Etnk1 – ethanolamine kinase, Rattus norvegicus

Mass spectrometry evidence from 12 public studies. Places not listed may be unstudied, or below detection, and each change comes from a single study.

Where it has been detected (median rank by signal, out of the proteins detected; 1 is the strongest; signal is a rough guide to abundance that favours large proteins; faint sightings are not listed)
• astrocytes  no. 1800 of 3700 (1 study)
• kidney tubules  no. 2500 of 5900 (1 study)
• spinal cord  no. 3000 of 7100 (1 study)
• kidney  no. 4000 of 7600 (2 studies, 3300 to 4600)
• INS-1E cells  no. 4700 of 10000 (1 study)
• hippocampus  no. 5000 of 8900 (2 studies, 4900 to 5000)
• frontal cortex  no. 4400 of 6700 (1 study)
• heart primordium  no. 5000 of 7200 (1 study)

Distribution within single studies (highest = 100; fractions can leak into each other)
• fractions of INS-1E cells: cytoplasm 100, whole 37, membranes 9, nucleus 6

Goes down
• thapsigargin 200 nM (16 h) vs untreated — rat INS-1E insulinoma cells — 1.6-fold (n=2)
• thapsigargin 200 nM (24 h) vs untreated — rat INS-1E insulinoma cells — 1.5-fold (n=2)
• 7-day myotubes vs undifferentiated myoblasts — membrane-enriched fraction of rat L6 myoblast cell line differentiated into myotubes — 1.7-fold (n=3)

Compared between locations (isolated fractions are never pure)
• cytoplasm vs total lysate — Rattus norvegicus INS-1E cells — 1.8-fold higher (n=3)
• membrane fraction vs total lysate — Rattus norvegicus INS-1E cells — 4.8-fold lower (n=3)
• nucleus vs total lysate — Rattus norvegicus INS-1E cells — 6-fold lower (n=3)